## Protein content of laser-microdissected dentate gyrus from non-demented human brains (1 to 487 of 4875)

The dentate gyrus is the input region of the hippocampus, made up mostly of densely packed granule neurons together with astrocytes and other glia. Here it was cut by laser capture microdissection from fresh-frozen post-mortem hippocampus of people without dementia, who served as controls in a study of semantic dementia. Proteins were quantified by label-free data-independent (SWATH) mass spectrometry.

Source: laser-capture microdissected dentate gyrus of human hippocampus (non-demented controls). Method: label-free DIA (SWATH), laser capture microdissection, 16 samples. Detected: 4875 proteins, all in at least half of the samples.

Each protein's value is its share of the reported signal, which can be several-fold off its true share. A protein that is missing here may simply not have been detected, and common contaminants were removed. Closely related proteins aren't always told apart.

1. GFAP [P14136] [15000 ppm]
2. TUBA1C [Q9BQE3] [14000 ppm]
3. ACTB/ACTG1 [P60709] [13000 ppm]
4. GAPDH [P04406] [13000 ppm]
5. H2BC12/H2BC11/H2BC17/… [O60814] [12000 ppm]
6. TUBB8B/TUBB4A/TUBB/… [A6NNZ2] [11000 ppm]
7. TUBB2A/TUBB2B [Q13885] [6200 ppm]
8. TUBA4A [P68366] [6100 ppm]
9. ATP5F1A [P25705] [6100 ppm]
10. MDH1 [P40925] [5800 ppm]
11. ATP5F1B [P06576] [5200 ppm]
12. H4C1 [P62805] [5100 ppm]
13. PKM [P14618] [5000 ppm]
14. ALDOA [P04075] [4900 ppm]
15. DPYSL2 [Q16555] [4700 ppm]
16. EEF1A2 [Q05639] [4600 ppm]
17. MDH2 [P40926] [4600 ppm]
18. LDHB [P07195] [4600 ppm]
19. CTSD [P07339] [4400 ppm]
20. CKB [P12277] [4300 ppm]
21. HSP90AB1 [P08238] [3800 ppm]
22. ENO1 [P06733] [3800 ppm]
23. HSPA8 [P11142] [3800 ppm]
24. THY1 [P04216] [3700 ppm]
25. HNRNPC [P07910] [3700 ppm]
26. PRDX2 [P32119] [3600 ppm]
27. HSP90B1 [P14625] [3500 ppm]
28. NCDN [Q9UBB6] [3300 ppm]
29. VCAN [P13611] [3300 ppm]
30. MT-CO2 [P00403] [3300 ppm]
31. TUBB3 [Q13509] [3200 ppm]
32. PRDX6 [P30041] [3200 ppm]
33. HNRNPK [P61978] [3100 ppm]
34. TRAP1 [Q12931] [2900 ppm]
35. GPM6A [P51674] [2900 ppm]
36. PPIA [P62937] [2900 ppm]
37. TPI1 [P60174] [2900 ppm]
38. YWHAE [P62258] [2900 ppm]
39. HNRNPD [Q14103] [2800 ppm]
40. PDIA3 [P30101] [2700 ppm]
41. VDAC1 [P21796] [2700 ppm]
42. CKMT1A [P12532] [2700 ppm]
43. HNRNPA2B1 [P22626] [2700 ppm]
44. PGK1 [P00558] [2600 ppm]
45. PRDX1 [Q06830] [2500 ppm]
46. ALDOC [P09972] [2500 ppm]
47. PPP3CA [Q08209] [2400 ppm]
48. VDAC2 [P45880] [2400 ppm]
49. NSF [P46459] [2400 ppm]
50. TUBB [P07437] [2400 ppm]
51. HBB [P68871] [2400 ppm]
52. HNRNPA1 [P09651] [2400 ppm]
53. CAMK2A [Q9UQM7] [2400 ppm]
54. VDAC3 [Q9Y277] [2400 ppm]
55. PYGL/PYGB/PYGM [P06737] [2400 ppm]
56. HK1 [P19367] [2400 ppm]
57. YWHAZ [P63104] [2300 ppm]
58. VPS33B [Q9H267] [2300 ppm]
59. SLC25A3 [Q00325] [2300 ppm]
60. CNTN1 [Q12860] [2300 ppm]
61. ACO2 [Q99798] [2300 ppm]
62. HSP90AA1 [P07900] [2300 ppm]
63. CLTC [Q00610] [2200 ppm]
64. EIF4A1/EIF4A2 [P60842] [2200 ppm]
65. SLC1A3 [P43003] [2200 ppm]
66. MBP [P02686] [2100 ppm]
67. H1-4/H1-2 [P10412] [2000 ppm]
68. MAP2 [P11137] [2000 ppm]
69. GLUD1/GLUD2 [P00367] [2000 ppm]
70. ATP1B1 [P05026] [2000 ppm]
71. GNAO1 [P09471] [2000 ppm]
72. PURA [Q00577] [2000 ppm]
73. ATP1A1 [P05023] [2000 ppm]
74. ACTBL2 [Q562R1] [2000 ppm]
75. CAMK2B [Q13554] [2000 ppm]
76. YWHAB [P31946] [2000 ppm]
77. CRMP1 [Q14194] [1900 ppm]
78. HNRNPU [Q00839] [1900 ppm]
79. SRSF3 [P84103] [1900 ppm]
80. ENO2 [P09104] [1900 ppm]
81. PLP1 [P60201] [1900 ppm]
82. ALB [P02768] [1900 ppm]
83. TUBB4A [P04350] [1900 ppm]
84. GDI1 [P31150] [1900 ppm]
85. TUBA8 [Q9NY65] [1800 ppm]
86. ACOT7 [O00154] [1800 ppm]
87. GOT2 [P00505] [1800 ppm]
88. HSPD1 [P10809] [1800 ppm]
89. ATP5PO [P48047] [1800 ppm]
90. PYGB [P11216] [1700 ppm]
91. WDR1 [O75083] [1700 ppm]
92. SPTAN1 [Q13813] [1700 ppm]
93. GSTP1 [P09211] [1700 ppm]
94. HNRNPA3 [P51991] [1700 ppm]
95. CALM1/CALM2/CALM3 [P0DP23] [1700 ppm]
96. HBA1 [P69905] [1700 ppm]
97. LDHA [P00338] [1700 ppm]
98. CS [O75390] [1700 ppm]
99. UCHL1 [P09936] [1600 ppm]
100. APMAP [Q9HDC9] [1600 ppm]
101. ATP5F1C [P36542] [1600 ppm]
102. RAC2/RAC3/RAC1 [P15153] [1600 ppm]
103. MAPK1 [P28482] [1600 ppm]
104. PARK7 [Q99497] [1600 ppm]
105. HNRNPR [O43390] [1600 ppm]
106. YWHAH [Q04917] [1600 ppm]
107. PTPRZ1 [P23471] [1600 ppm]
108. TUBB6 [Q9BUF5] [1600 ppm]
109. CFL1 [P23528] [1500 ppm]
110. STXBP1 [P61764] [1500 ppm]
111. DNM1 [Q05193] [1500 ppm]
112. FARSB [Q9NSD9] [1500 ppm]
113. PCBP2 [Q15366] [1500 ppm]
114. SYN1 [P17600] [1500 ppm]
115. HNRNPM [P52272] [1500 ppm]
116. HSPA5 [P11021] [1500 ppm]
117. YWHAG [P61981] [1400 ppm]
118. SEPTIN7 [Q16181] [1400 ppm]
119. MAP1B [P46821] [1400 ppm]
120. PRDX3 [P30048] [1400 ppm]
121. NPTN [Q9Y639] [1400 ppm]
122. TKT [P29401] [1400 ppm]
123. ILF2 [Q12905] [1400 ppm]
124. ATP6V1A [P38606] [1400 ppm]
125. ATP1A2 [P50993] [1400 ppm]
126. EEF1G [P26641] [1400 ppm]
127. HSPA1A/HSPA1B [P0DMV8] [1300 ppm]
128. SPTBN1 [Q01082] [1300 ppm]
129. SET [Q01105] [1300 ppm]
130. GNB1 [P62873] [1300 ppm]
131. MACROH2A1 [O75367] [1300 ppm]
132. NCL [P19338] [1300 ppm]
133. GPI [P06744] [1300 ppm]
134. NDRG2 [Q9UN36] [1300 ppm]
135. RPS3 [P23396] [1300 ppm]
136. MIF [P14174] [1300 ppm]
137. DDX39A/DDX39B [O00148] [1300 ppm]
138. SYNGR1 [O43759] [1300 ppm]
139. RBMX/RBMXL1 [P38159] [1300 ppm]
140. MAOB [P27338] [1300 ppm]
141. HSPA9 [P38646] [1300 ppm]
142. SLC25A6 [P12236] [1300 ppm]
143. PSAT1 [Q9Y617] [1200 ppm]
144. RPL4 [P36578] [1200 ppm]
145. EEF1A1/EEF1A1P5 [P68104] [1200 ppm]
146. PEBP1 [P30086] [1200 ppm]
147. RPL7 [P18124] [1200 ppm]
148. ARF5 [P84085] [1200 ppm]
149. RTN1 [Q16799] [1200 ppm]
150. MAP1A [P78559] [1200 ppm]
151. SLC25A11 [Q02978] [1200 ppm]
152. GPM6B [Q13491] [1200 ppm]
153. SFPQ [P23246] [1200 ppm]
154. CBR1 [P16152] [1200 ppm]
155. RAB2A/RAB2B [P61019] [1200 ppm]
156. RPL27A [P46776] [1100 ppm]
157. NCAM1 [P13591] [1100 ppm]
158. H2AC20/H2AC18 [Q16777] [1100 ppm]
159. UBA1 [P22314] [1100 ppm]
160. NEFL [P07196] [1100 ppm]
161. GOT1 [P17174] [1100 ppm]
162. SLC25A4/SLC25A6 [P12235] [1100 ppm]
163. RAC1 [P63000] [1100 ppm]
164. SYT1 [P21579] [1100 ppm]
165. RPS16 [P62249] [1100 ppm]
166. ALDH5A1 [P51649] [1100 ppm]
167. PDHA1 [P08559] [1100 ppm]
168. CLTCL1/CLTC [P53675] [1100 ppm]
169. SOD1 [P00441] [1100 ppm]
170. HP1BP3 [Q5SSJ5] [1100 ppm]
171. SELENBP1 [Q13228] [1100 ppm]
172. XRCC5 [P13010] [1100 ppm]
173. ALDH2 [P05091] [1100 ppm]
174. ARPC4 [P59998] [1100 ppm]
175. CCT8 [P50990] [1100 ppm]
176. ATP6V1B2 [P21281] [1100 ppm]
177. PLEC [Q15149] [1000 ppm]
178. ATP1A3 [P13637] [1000 ppm]
179. ANXA6 [P08133] [1000 ppm]
180. AK1 [P00568] [1000 ppm]
181. PFN2 [P35080] [1000 ppm]
182. YWHAQ [P27348] [1000 ppm]
183. COX4I1 [P13073] [1000 ppm]
184. XRCC6 [P12956] [1000 ppm]
185. SYN2 [Q92777] [1000 ppm]
186. MAPT [P10636] [1000 ppm]
187. CANX [P27824] [1000 ppm]
188. RPS27A [P62979] [1000 ppm]
189. DSTN [P60981] [1000 ppm]
190. PHGDH [O43175] [1000 ppm]
191. VCP [P55072] [1000 ppm]
192. KHSRP [Q92945] [990 ppm]
193. PHYHIP [Q92561] [980 ppm]
194. PLD3 [Q8IV08] [980 ppm]
195. LMNB2 [Q03252] [980 ppm]
196. CNP [P09543] [970 ppm]
197. PDHB [P11177] [970 ppm]
198. PCBP1 [Q15365] [960 ppm]
199. ALDH6A1 [Q02252] [960 ppm]
200. CCT3 [P49368] [960 ppm]
201. HSPA6 [P17066] [960 ppm]
202. TUFM [P49411] [950 ppm]
203. PHB1 [P35232] [950 ppm]
204. RPL22 [P35268] [950 ppm]
205. RPS9 [P46781] [950 ppm]
206. RPSA [P08865] [950 ppm]
207. ANXA5 [P08758] [950 ppm]
208. ELAVL1 [Q15717] [950 ppm]
209. SYP [P08247] [950 ppm]
210. CA2 [P00918] [940 ppm]
211. UQCRC1 [P31930] [940 ppm]
212. RPL14 [P50914] [930 ppm]
213. NPM1 [P06748] [920 ppm]
214. AP2B1 [P63010] [920 ppm]
215. PRDX5 [P30044] [910 ppm]
216. CAND1 [Q86VP6] [910 ppm]
217. DHX9 [Q08211] [910 ppm]
218. QDPR [P09417] [910 ppm]
219. FH [P07954] [910 ppm]
220. ILF3 [Q12906] [900 ppm]
221. H3-7 [Q5TEC6] [890 ppm]
222. NAPA [P54920] [890 ppm]
223. HNRNPH3 [P31942] [880 ppm]
224. ADD1 [P35611] [880 ppm]
225. ATP5MG [O75964] [880 ppm]
226. OTUB1 [Q96FW1] [880 ppm]
227. MAPRE3 [Q9UPY8] [880 ppm]
228. USP14 [P54578] [870 ppm]
229. NUP205 [Q92621] [870 ppm]
230. SLC25A5 [P05141] [870 ppm]
231. ALDH7A1 [P49419] [870 ppm]
232. DDAH1 [O94760] [860 ppm]
233. TCP1 [P17987] [860 ppm]
234. CAP1 [Q01518] [850 ppm]
235. GSTM3 [P21266] [850 ppm]
236. TPP1 [O14773] [850 ppm]
237. AP2A1 [O95782] [850 ppm]
238. CALR [P27797] [850 ppm]
239. SEPTIN3 [Q9UH03] [850 ppm]
240. RPL13 [P26373] [840 ppm]
241. TNR [Q92752] [840 ppm]
242. GLUL [P15104] [840 ppm]
243. CNDP2 [Q96KP4] [840 ppm]
244. RPS6 [P62753] [830 ppm]
245. RPS7 [P62081] [830 ppm]
246. STX1B [P61266] [830 ppm]
247. RAB6A/RAB6B [P20340] [820 ppm]
248. INA [Q16352] [820 ppm]
249. RPL18 [Q07020] [820 ppm]
250. SOD2 [P04179] [810 ppm]
251. RPLP0 [P05388] [800 ppm]
252. SRSF1 [Q07955] [800 ppm]
253. SUB1 [P53999] [800 ppm]
254. TALDO1 [P37837] [790 ppm]
255. NPEPPS [P55786] [790 ppm]
256. GNB2 [P62879] [780 ppm]
257. FARSA [Q9Y285] [770 ppm]
258. ATP6V0D1 [P61421] [770 ppm]
259. HPRT1 [P00492] [770 ppm]
260. RPS14 [P62263] [770 ppm]
261. ACTR2 [P61160] [770 ppm]
262. NDUFS1 [P28331] [770 ppm]
263. EEF2 [P13639] [760 ppm]
264. ATP2A2 [P16615] [760 ppm]
265. RAB7A [P51149] [760 ppm]
266. CYFIP2 [Q96F07] [760 ppm]
267. RPL26/RPL26L1 [P61254] [760 ppm]
268. RACK1 [P63244] [760 ppm]
269. RPL6 [Q02878] [750 ppm]
270. IDH2 [P48735] [750 ppm]
271. IDH3A [P50213] [750 ppm]
272. USP5 [P45974] [740 ppm]
273. EEF1B2 [P24534] [740 ppm]
274. NEFM [P07197] [740 ppm]
275. PRKACB [P22694] [730 ppm]
276. PRKACA/PRKACB [P17612] [730 ppm]
277. ECHS1 [P30084] [730 ppm]
278. GANAB [Q14697] [730 ppm]
279. EIF4A2 [Q14240] [730 ppm]
280. CCT2 [P78371] [720 ppm]
281. ATP6V1H [Q9UI12] [720 ppm]
282. NDUFS2 [O75306] [720 ppm]
283. PHB2 [Q99623] [720 ppm]
284. HNRNPL [P14866] [720 ppm]
285. CCT4 [P50991] [720 ppm]
286. PGRMC1 [O00264] [720 ppm]
287. NAPB [Q9H115] [710 ppm]
288. ACAT1 [P24752] [710 ppm]
289. SFXN3 [Q9BWM7] [710 ppm]
290. CCT6A [P40227] [710 ppm]
291. PPIB [P23284] [710 ppm]
292. CYCS [P99999] [700 ppm]
293. SLC3A2 [P08195] [700 ppm]
294. PPP2CB/PPP2CA [P62714] [700 ppm]
295. PPP2R1A [P30153] [700 ppm]
296. MATR3 [P43243] [700 ppm]
297. VIM [P08670] [700 ppm]
298. DARS1 [P14868] [690 ppm]
299. PSPC1 [Q8WXF1] [690 ppm]
300. NDUFS3 [O75489] [690 ppm]
301. SFXN1 [Q9H9B4] [690 ppm]
302. C1QBP [Q07021] [690 ppm]
303. NDUFV2 [P19404] [680 ppm]
304. RPS10 [P46783] [680 ppm]
305. ABAT [P80404] [680 ppm]
306. SNRPD3 [P62318] [680 ppm]
307. ATP5MF [P56134] [680 ppm]
308. SUCLG1 [P53597] [680 ppm]
309. UBE2N [P61088] [670 ppm]
310. RPL9 [P32969] [670 ppm]
311. ATP5F1D [P30049] [670 ppm]
312. H2BC11/H2BC17/H2BC3/… [P06899] [670 ppm]
313. PEA15 [Q15121] [670 ppm]
314. LANCL1 [O43813] [670 ppm]
315. CAP2 [P40123] [660 ppm]
316. VAPA [Q9P0L0] [660 ppm]
317. CAPZA2 [P47755] [660 ppm]
318. PTPA [Q15257] [660 ppm]
319. RAN [P62826] [660 ppm]
320. PAFAH1B2 [P68402] [660 ppm]
321. CYC1 [P08574] [650 ppm]
322. SLC25A12 [O75746] [650 ppm]
323. DDX1 [Q92499] [650 ppm]
324. FSCN1 [Q16658] [650 ppm]
325. GNA14/GNA11/GNAQ [O95837] [650 ppm]
326. NFASC [O94856] [650 ppm]
327. ICAM5 [Q9UMF0] [650 ppm]
328. RAB10 [P61026] [650 ppm]
329. AMPH [P49418] [640 ppm]
330. ATP6V0A1 [Q93050] [640 ppm]
331. NNT [Q13423] [640 ppm]
332. ANXA11 [P50995] [640 ppm]
333. ATP5PB [P24539] [640 ppm]
334. NCEH1 [Q6PIU2] [640 ppm]
335. DDX17 [Q92841] [640 ppm]
336. PGAM1 [P18669] [640 ppm]
337. PSAP [P07602] [630 ppm]
338. DLD [P09622] [630 ppm]
339. PFKP [Q01813] [620 ppm]
340. HNRNPH2 [P55795] [620 ppm]
341. PLPP3 [O14495] [620 ppm]
342. RPL11 [P62913] [620 ppm]
343. RUFY3 [Q7L099] [620 ppm]
344. RPS8 [P62241] [620 ppm]
345. UQCRC2 [P22695] [610 ppm]
346. SH3GL2 [Q99962] [610 ppm]
347. SNAP91 [O60641] [610 ppm]
348. AP2S1 [P53680] [600 ppm]
349. SRSF7 [Q16629] [600 ppm]
350. SEPTIN2 [Q15019] [600 ppm]
351. CRYM [Q14894] [600 ppm]
352. SYT5 [O00445] [600 ppm]
353. NAPG [Q99747] [600 ppm]
354. RPS18 [P62269] [590 ppm]
355. FABP3 [P05413] [590 ppm]
356. RPL24 [P83731] [590 ppm]
357. DPYSL3 [Q14195] [590 ppm]
358. GPD2 [P43304] [590 ppm]
359. HSPA12A [O43301] [590 ppm]
360. ATP6V1B1/ATP6V1B2 [P15313] [590 ppm]
361. PADI2 [Q9Y2J8] [590 ppm]
362. CTSB [P07858] [590 ppm]
363. RPL13A [P40429] [590 ppm]
364. ARPC1A [Q92747] [580 ppm]
365. BCAN [Q96GW7] [580 ppm]
366. DYNC1H1 [Q14204] [580 ppm]
367. GLO1 [Q04760] [580 ppm]
368. PYGM [P11217] [580 ppm]
369. GDAP1 [Q8TB36] [580 ppm]
370. GSTO1 [P78417] [580 ppm]
371. PDIA6 [Q15084] [580 ppm]
372. PFKM [P08237] [580 ppm]
373. NCAN [O14594] [580 ppm]
374. RAP1A [P62834] [570 ppm]
375. TMOD2 [Q9NZR1] [570 ppm]
376. NME1/NME2 [P15531] [570 ppm]
377. HADHA [P40939] [570 ppm]
378. RPL27 [P61353] [570 ppm]
379. DECR1 [Q16698] [570 ppm]
380. TXN [P10599] [570 ppm]
381. GSN [P06396] [570 ppm]
382. PGM1 [P36871] [570 ppm]
383. PFN1 [P07737] [560 ppm]
384. FBLL1 [A6NHQ2] [560 ppm]
385. SYNPR [Q8TBG9] [560 ppm]
386. RPL10A [P62906] [560 ppm]
387. CCT5 [P48643] [560 ppm]
388. FABP5 [Q01469] [550 ppm]
389. FBL [P22087] [550 ppm]
390. ALDH9A1 [P49189] [550 ppm]
391. SNRPE [P62304] [550 ppm]
392. ARPC2 [O15144] [550 ppm]
393. STIP1 [P31948] [550 ppm]
394. SLC1A2 [P43004] [550 ppm]
395. GSR [P00390] [550 ppm]
396. SEPTIN5 [Q99719] [540 ppm]
397. TUBB4B/TUBB2A/TUBB2B [P68371] [540 ppm]
398. ARPC5L [Q9BPX5] [540 ppm]
399. OXCT1 [P55809] [540 ppm]
400. TPPP [O94811] [540 ppm]
401. RPS23 [P62266] [540 ppm]
402. SUCLA2 [Q9P2R7] [540 ppm]
403. MYEF2 [Q9P2K5] [530 ppm]
404. DLST [P36957] [530 ppm]
405. AP2A2 [O94973] [530 ppm]
406. RTN4 [Q9NQC3] [530 ppm]
407. TRIM28 [Q13263] [530 ppm]
408. VPS35 [Q96QK1] [530 ppm]
409. SLC1A4 [P43007] [530 ppm]
410. AK5 [Q9Y6K8] [530 ppm]
411. KBTBD11 [O94819] [520 ppm]
412. CSRP1 [P21291] [520 ppm]
413. HSPA4 [P34932] [520 ppm]
414. RAB11A/RAB11B [P62491] [520 ppm]
415. ST13P5 [Q8NFI4] [520 ppm]
416. P4HB [P07237] [520 ppm]
417. CPNE6 [O95741] [520 ppm]
418. DNM1L [O00429] [520 ppm]
419. ANK2 [Q01484] [520 ppm]
420. CYB5R3 [P00387] [520 ppm]
421. FAM169A [Q9Y6X4] [520 ppm]
422. ELAVL4/ELAVL2/ELAVL3 [P26378] [520 ppm]
423. ATP6AP1 [Q15904] [520 ppm]
424. ARL8A/ARL8B [Q96BM9] [520 ppm]
425. COPA [P53621] [520 ppm]
426. RPS25 [P62851] [520 ppm]
427. SNAP25 [P60880] [510 ppm]
428. FHL1 [Q13642] [510 ppm]
429. PA2G4 [Q9UQ80] [510 ppm]
430. RPS4X [P62701] [510 ppm]
431. RPL23A [P62750] [510 ppm]
432. SNCB [Q16143] [510 ppm]
433. SDHB [P21912] [510 ppm]
434. EPHX1 [P07099] [510 ppm]
435. HNRNPH1 [P31943] [510 ppm]
436. PACSIN1 [Q9BY11] [510 ppm]
437. CAMKV [Q8NCB2] [500 ppm]
438. CISD1 [Q9NZ45] [500 ppm]
439. NCKAP1 [Q9Y2A7] [500 ppm]
440. GLS [O94925] [500 ppm]
441. HYOU1 [Q9Y4L1] [500 ppm]
442. SYNCRIP [O60506] [500 ppm]
443. PDXP [Q96GD0] [500 ppm]
444. MGST3 [O14880] [500 ppm]
445. GSTM2 [P28161] [500 ppm]
446. IARS1 [P41252] [500 ppm]
447. HSPB1 [P04792] [500 ppm]
448. ARHGDIA [P52565] [490 ppm]
449. DLAT [P10515] [490 ppm]
450. OLA1 [Q9NTK5] [490 ppm]
451. SCARB2 [Q14108] [490 ppm]
452. GDI2 [P50395] [490 ppm]
453. RAB3A [P20336] [490 ppm]
454. ERP29 [P30040] [490 ppm]
455. ETFA [P13804] [490 ppm]
456. PPT1 [P50897] [490 ppm]
457. PSMC3 [P17980] [490 ppm]
458. RPL17 [P18621] [490 ppm]
459. SNRPD1 [P62314] [480 ppm]
460. EPB41L1 [Q9H4G0] [480 ppm]
461. PAFAH1B3 [Q15102] [480 ppm]
462. HSPA2 [P54652] [480 ppm]
463. TMX4 [Q9H1E5] [470 ppm]
464. IGHG1 [P01857] [470 ppm]
465. CMAS [Q8NFW8] [460 ppm]
466. CRYL1 [Q9Y2S2] [460 ppm]
467. SRI [P30626] [460 ppm]
468. DDX6 [P26196] [460 ppm]
469. RPS13 [P62277] [460 ppm]
470. HSPE1 [P61604] [460 ppm]
471. ATP5PD [O75947] [460 ppm]
472. CIRBP [Q14011] [460 ppm]
473. PPP3R1 [P63098] [450 ppm]
474. LRRC59 [Q96AG4] [450 ppm]
475. PABPC1/PABPC3 [P11940] [450 ppm]
476. ADH5 [P11766] [450 ppm]
477. NDUFV1 [P49821] [450 ppm]
478. CD47 [Q08722] [450 ppm]
479. DDX5 [P17844] [440 ppm]
480. PRKDC [P78527] [440 ppm]
481. CACNA1A [O00555] [440 ppm, found in 14 of 16]
482. ATP2B1 [P20020] [440 ppm]
483. HNRNPA0 [Q13151] [440 ppm]
484. HSPH1 [Q92598] [440 ppm]
485. MTCH2 [Q9Y6C9] [440 ppm]
486. DDOST [P39656] [430 ppm]
487. RPL5 [P46777] [430 ppm]

Values are each protein's share of the total protein signal, not absolute amounts. Cytoskeletal proteins (tubulins, actin), glycolytic enzymes such as GAPDH, PKM and ALDOA, and mitochondrial ATP synthase subunits rank near the top, as expected for neural tissue. GFAP from astrocytes is the single most abundant protein and outranks neuronal markers such as TUBB3, THY1, GPM6A and NCDN, so astrocytes contribute a large part of the protein in this neuron-rich region.